# Staphylococcus aureus SAOUHSC_02677, GAF domain-containing protein

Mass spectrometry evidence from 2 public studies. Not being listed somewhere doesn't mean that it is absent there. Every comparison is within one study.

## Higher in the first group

- ciprofloxacin-resistant Staphylococcus aureus (strain NCTC 8325 background) | A549 cell infection environment vs TSB medium | 2.7× (n=3)
- ciprofloxacin-sensitive Staphylococcus aureus (strain NCTC 8325 background) | A549 cell infection environment vs TSB medium | 2.7× (n=3)

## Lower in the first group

- Staphylococcus aureus USA300 JE2 strains grown in Mueller-Hinton broth | monensin-resistant mutant 2 vs susceptible parent strain | 1.3× (n=2)